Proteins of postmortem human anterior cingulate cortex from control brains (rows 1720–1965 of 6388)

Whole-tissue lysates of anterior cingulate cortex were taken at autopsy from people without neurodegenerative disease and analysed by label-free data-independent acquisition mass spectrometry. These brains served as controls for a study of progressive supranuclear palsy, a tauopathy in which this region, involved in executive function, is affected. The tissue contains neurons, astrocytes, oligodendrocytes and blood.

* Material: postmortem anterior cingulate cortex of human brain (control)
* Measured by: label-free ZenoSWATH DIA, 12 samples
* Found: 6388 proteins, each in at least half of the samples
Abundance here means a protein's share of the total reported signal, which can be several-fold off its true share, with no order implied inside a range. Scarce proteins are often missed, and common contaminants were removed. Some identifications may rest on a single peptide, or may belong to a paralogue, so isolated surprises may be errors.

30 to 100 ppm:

| gene | protein |
| --- | --- |
| ABCF1 | ATP-binding cassette sub-family F member 1 |
| ABHD16A | Phosphatidylserine lipase ABHD16A |
| ACAD9 | Complex I assembly factor ACAD9, mitochondrial |
| ACADSB | Short/branched chain specific acyl-CoA dehydrogenase, mitochondrial |
| ACP1 | Low molecular weight phosphotyrosine protein phosphatase |
| ACSS1 | Acetyl-coenzyme A synthetase 2-like, mitochondrial |
| ADGRL1 | Adhesion G protein-coupled receptor L1 |
| ADISSP | Adipose-secreted signaling protein |
| ADSS2 | Adenylosuccinate synthetase isozyme 2 |
| AGAP2 | Arf-GAP with GTPase, ANK repeat and PH domain-containing protein 2 |
| AGPAT3 | 1-acyl-sn-glycerol-3-phosphate acyltransferase gamma |
| AK2 | Adenylate kinase 2, mitochondrial |
| ANKRD44 | Serine/threonine-protein phosphatase 6 regulatory ankyrin repeat subunit B |
| ANLN | Anillin |
| APBA1 | Amyloid-beta A4 precursor protein-binding family A member 1 |
| APBA2 | Amyloid-beta A4 precursor protein-binding family A member 2 |
| API5 | Apoptosis inhibitor 5 |
| APOL2 | Apolipoprotein L2 |
| ARCN1 | Coatomer subunit delta |
| ARHGAP26 | Rho GTPase-activating protein 26 |
| ARHGAP35 | Rho GTPase-activating protein 35 |
| ARHGAP44 | Rho GTPase-activating protein 44 |
| ARHGDIB | Rho GDP-dissociation inhibitor 2 |
| ARL15 | ADP-ribosylation factor-like protein 15 |
| ARL2 | ADP-ribosylation factor-like protein 2 |
| ATG4B | Cysteine protease ATG4B |
| ATP5MK | ATP synthase F(0) complex subunit k, mitochondrial |
| BCAT1 | Branched-chain-amino-acid aminotransferase, cytosolic |
| BSDC1 | BSD domain-containing protein 1 |
| C1QA | Complement C1q subcomponent subunit A |
| C2CD5 | C2 domain-containing protein 5 |
| C4A | Complement C4-A |
| CAMK4 | Calcium/calmodulin-dependent protein kinase type IV |
| CAPG | Macrophage-capping protein |
| CARNS1 | Carnosine synthase 1 |
| CCNY | Cyclin-Y |
| CD151 | CD151 antigen |
| CDH5 | Cadherin-5 |
| CELF2 | CUGBP Elav-like family member 2 |
| CEP170B | Centrosomal protein of 170 kDa protein B |
| CHDH | Choline dehydrogenase, mitochondrial |
| CHID1 | Chitinase domain-containing protein 1 |
| CHMP1A | Charged multivesicular body protein 1a |
| CHMP2A | Charged multivesicular body protein 2a |
| CKAP5 | Cytoskeleton-associated protein 5 |
| CLASP1 | CLIP-associating protein 1 |
| CLCN2 | Chloride channel protein 2 |
| CLIC1 | Chloride intracellular channel protein 1 |
| CLVS2 | Clavesin-2 |
| COASY | Bifunctional coenzyme A synthase |
| COL3A1 | Collagen alpha-1(III) chain |
| COL4A5 | Collagen alpha-5(IV) chain |
| COPB1 | Coatomer subunit beta |
| COPS5 | COP9 signalosome complex subunit 5 |
| COX5A | Cytochrome c oxidase subunit 5A, mitochondrial |
| CRACDL | CRACD-like protein |
| CRBN | Protein cereblon |
| CTNND1 | Catenin delta-1 |
| CYRIA | CYFIP-related Rac1 interactor A |
| CZIB | CXXC motif containing zinc binding protein |
| DCTN6 | Dynactin subunit 6 |
| DDX3X | ATP-dependent RNA helicase DDX3X |
| DESI1 | Desumoylating isopeptidase 1 |
| DGKA | Diacylglycerol kinase alpha |
| DIABLO | Diablo IAP-binding mitochondrial protein |
| DKK3 | Dickkopf-related protein 3 |
| DLG3 | Disks large homolog 3 |
| DNAJA4 | DnaJ homolog subfamily A member 4 |
| EIF3B | Eukaryotic translation initiation factor 3 subunit B |
| EIF3C | Eukaryotic translation initiation factor 3 subunit C |
| EIF3D | Eukaryotic translation initiation factor 3 subunit D |
| EIF3L | Eukaryotic translation initiation factor 3 subunit L |
| EIF4B | Eukaryotic translation initiation factor 4B |
| EIF6 | Eukaryotic translation initiation factor 6 |
| ELAVL2 | ELAV-like protein 2 |
| EMD | Emerin |
| EML6 | Echinoderm microtubule-associated protein-like 6 |
| ENPP6 | Glycerophosphocholine cholinephosphodiesterase ENPP6 |
| ERC2 | ERC protein 2 |
| ERO1A | ERO1-like protein alpha |
| ESYT1 | Extended synaptotagmin-1 |
| ESYT2 | Extended synaptotagmin-2 |
| ETFDH | Electron transfer flavoprotein-ubiquinone oxidoreductase, mitochondrial |
| EXOC1 | Exocyst complex component 1 |
| EXOC2 | Exocyst complex component 2 |
| EXOC3 | Exocyst complex component 3 |
| EXOC4 | Exocyst complex component 4 |
| FAM169A | Soluble lamin-associated protein of 75 kDa |
| FAM171B | Protein FAM171B |
| FAM241B | Protein FAM241B |
| FAM98B | Protein FAM98B |
| FBXL16 | F-box/LRR-repeat protein 16 |
| FECH | Ferrochelatase, mitochondrial |
| FKBP2 | Peptidyl-prolyl cis-trans isomerase FKBP2 |
| FKBP3 | Peptidyl-prolyl cis-trans isomerase FKBP3 |
| FSD1L | FSD1-like protein |
| G3BP2 | Ras GTPase-activating protein-binding protein 2 |
| GCA | Grancalcin |
| GCLM | Glutamate--cysteine ligase regulatory subunit |
| GGA3 | ADP-ribosylation factor-binding protein GGA3 |
| GGT5 | Glutathione hydrolase 5 proenzyme |
| GGT7 | Glutathione hydrolase 7 |
| GLRX3 | Glutaredoxin-3 |
| GPNMB | Transmembrane glycoprotein NMB |
| GPR158 | Metabotropic glycine receptor |
| GPT | Alanine aminotransferase 1 |
| GRIA3 | Glutamate receptor 3 |
| GSTK1 | Glutathione S-transferase kappa 1 |
| HAPLN4 | Hyaluronan and proteoglycan link protein 4 |
| HDLBP | Vigilin |
| HERC1 | Probable E3 ubiquitin-protein ligase HERC1 |
| HLA-A | HLA class I histocompatibility antigen, A alpha chain |
| HNRNPH2 | Heterogeneous nuclear ribonucleoprotein H2 |
| HNRNPUL2 | Heterogeneous nuclear ribonucleoprotein U-like protein 2 |
| HUWE1 | E3 ubiquitin-protein ligase HUWE1 |
| IGHM | Immunoglobulin heavy constant mu |
| IGKV3-20 | Immunoglobulin kappa variable 3-20 |
| IGKV3D-11/IGKV3-11 | Immunoglobulin kappa variable 3D-11 |
| IGLON5 | IgLON family member 5 |
| IMPDH2 | Inosine-5'-monophosphate dehydrogenase 2 |
| INPP5A | Inositol polyphosphate-5-phosphatase A |
| ITGB1 | Integrin beta-1 |
| ITPKA | Inositol-trisphosphate 3-kinase A |
| ITPR1 | Inositol 1,4,5-trisphosphate-gated calcium channel ITPR1 |
| ITSN1 | Intersectin-1 |
| KIF3A | Kinesin-like protein KIF3A |
| KSR2 | Kinase suppressor of Ras 2 |
| LACTB | Serine beta-lactamase-like protein LACTB, mitochondrial |
| LAMA5 | Laminin subunit alpha-5 |
| LARS1 | Leucine--tRNA ligase, cytoplasmic |
| LASP1 | LIM and SH3 domain protein 1 |
| LINGO1 | Leucine-rich repeat and immunoglobulin-like domain-containing nogo receptor-interacting protein 1 |
| LRSAM1 | E3 ubiquitin-protein ligase LRSAM1 |
| LYPLA1 | Acyl-protein thioesterase 1 |
| LZTFL1 | Leucine zipper transcription factor-like protein 1 |
| MAN2C1 | Alpha-mannosidase 2C1 |
| MBLAC2 | Acyl-coenzyme A thioesterase MBLAC2 |
| MCCC1 | Methylcrotonoyl-CoA carboxylase subunit alpha, mitochondrial |
| MCU | Calcium uniporter protein, mitochondrial |
| MLEC | Malectin |
| MOB1B/MOB1A | MOB kinase activator 1B |
| MPST | 3-mercaptopyruvate sulfurtransferase |
| MRPL12 | Large ribosomal subunit protein bL12m |
| MT-CYB | Cytochrome b |
| MTMR2 | Phosphatidylinositol-3,5-bisphosphate 3-phosphatase MTMR2 |
| MTSS2 | Protein MTSS 2 |
| MXRA7 | Matrix-remodeling-associated protein 7 |
| MYL12B/MYL12A | Myosin regulatory light chain 12B |
| MYLK | Myosin light chain kinase, smooth muscle |
| NCK1 | SH2/SH3 adapter protein NCK1 |
| NCKIPSD | NCK-interacting protein with SH3 domain |
| NCSTN | Nicastrin |
| NDUFA8 | NADH dehydrogenase [ubiquinone] 1 alpha subcomplex subunit 8 |
| NELFE | Negative elongation factor E |
| NEO1 | Neogenin |
| NID2 | Nidogen-2 |
| NMT1 | Glycylpeptide N-tetradecanoyltransferase 1 |
| NOP56 | Nucleolar protein 56 |
| NOVA1 | RNA-binding protein Nova-1 |
| NPLOC4 | Nuclear protein localization protein 4 homolog |
| NUDT5 | ADP-sugar pyrophosphatase |
| OPA3 | Optic atrophy 3 protein |
| OPTN | Optineurin |
| PAM16 | Mitochondrial import inner membrane translocase subunit TIM16 |
| PCLO | Protein piccolo |
| PDPK1 | 3-phosphoinositide-dependent protein kinase 1 |
| PEF1 | Peflin |
| PFKFB2 | 6-phosphofructo-2-kinase/fructose-2,6-bisphosphatase 2 |
| PGM2 | Phosphopentomutase |
| PHACTR1 | Phosphatase and actin regulator 1 |
| PICALM | Phosphatidylinositol-binding clathrin assembly protein |
| PICK1 | PRKCA-binding protein |
| PLCG1 | 1-phosphatidylinositol 4,5-bisphosphate phosphodiesterase gamma-1 |
| PMPCB | Mitochondrial-processing peptidase subunit beta |
| POR | NADPH--cytochrome P450 reductase |
| PPIF | Peptidyl-prolyl cis-trans isomerase F, mitochondrial |
| PPP1R21 | Protein phosphatase 1 regulatory subunit 21 |
| PRKAA2 | 5'-AMP-activated protein kinase catalytic subunit alpha-2 |
| PRKAG1 | 5'-AMP-activated protein kinase subunit gamma-1 |
| PRKCD | Protein kinase C delta type |
| PSIP1 | PC4 and SFRS1-interacting protein |
| PSMD1 | 26S proteasome non-ATPase regulatory subunit 1 |
| PSMD5 | 26S proteasome non-ATPase regulatory subunit 5 |
| PSMD7 | 26S proteasome non-ATPase regulatory subunit 7 |
| QPRT | Nicotinate-nucleotide pyrophosphorylase [carboxylating] |
| RAB39B | Ras-related protein Rab-39B |
| RAB9A | Ras-related protein Rab-9A |
| RABEP1 | Rab GTPase-binding effector protein 1 |
| RELCH | RAB11-binding protein RELCH |
| RFTN1 | Raftlin |
| RGS7BP | Regulator of G-protein signaling 7-binding protein |
| RNF31 | E3 ubiquitin-protein ligase RNF31 |
| RO60 | RNA-binding protein RO60 |
| RPS6 | Small ribosomal subunit protein eS6 |
| RUSF1 | RUS family member 1 |
| RUVBL1 | RuvB-like 1 |
| RUVBL2 | RuvB-like 2 |
| SCAMP4 | Secretory carrier-associated membrane protein 4 |
| SEC23A | Protein transport protein Sec23A |
| SERPINE2 | Glia-derived nexin |
| SHC3 | SHC-transforming protein 3 |
| SHMT2 | Serine hydroxymethyltransferase, mitochondrial |
| SHPK | Sedoheptulokinase |
| SIRT5 | NAD-dependent protein deacylase sirtuin-5, mitochondrial |
| SLC25A25 | Mitochondrial adenyl nucleotide antiporter SLC25A25 |
| SLC2A13 | Proton myo-inositol cotransporter |
| SLK | STE20-like serine/threonine-protein kinase |
| SNU13 | NHP2-like protein 1 |
| SORBS1 | Sorbin and SH3 domain-containing protein 1 |
| SRP14 | Signal recognition particle 14 kDa protein |
| SRSF2 | Serine/arginine-rich splicing factor 2 |
| SRSF6 | Serine/arginine-rich splicing factor 6 |
| STK32C | Serine/threonine-protein kinase 32C |
| STK38L | Serine/threonine-protein kinase 38-like |
| STMN1 | Stathmin |
| STOML2 | Stomatin-like protein 2, mitochondrial |
| SYAP1 | Synapse-associated protein 1 |
| SYNPO | Synaptopodin |
| TBC1D10B | TBC1 domain family member 10B |
| TBCD | Tubulin-specific chaperone D |
| TBK1 | Serine/threonine-protein kinase TBK1 |
| THEM6 | Protein THEM6 |
| TJP2 | Tight junction protein 2 |
| TMEM150C | Transmembrane protein 150C |
| TMEM33 | Transmembrane protein 33 |
| TNC | Tenascin |
| TNPO3 | Transportin-3 |
| TRAPPC4 | Trafficking protein particle complex subunit 4 |
| TRIM28 | Transcription intermediary factor 1-beta |
| TRNT1 | CCA tRNA nucleotidyltransferase 1, mitochondrial |
| TUBB1 | Tubulin beta-1 chain |
| TUBG1 | Tubulin gamma-1 chain |
| TUSC2 | Tumor suppressor candidate 2 |
| TWF1 | Twinfilin-1 |
| TXNRD2 | Thioredoxin reductase 2, mitochondrial |
| UBA3 | NEDD8-activating enzyme E1 catalytic subunit |
| UBA5 | Ubiquitin-like modifier-activating enzyme 5 |
| UBA6 | Ubiquitin-like modifier-activating enzyme 6 |
| UFL1 | E3 UFM1-protein ligase 1 |
| VAC14 | Protein VAC14 homolog |
| VARS1 | Valine--tRNA ligase |
| VPS53 | Vacuolar protein sorting-associated protein 53 homolog |
| WBP11 | WW domain-binding protein 11 |
| WDR48 | WD repeat-containing protein 48 |
| WDR77 | Methylosome protein WDR77 |
| WNK1 | Serine/threonine-protein kinase WNK1 |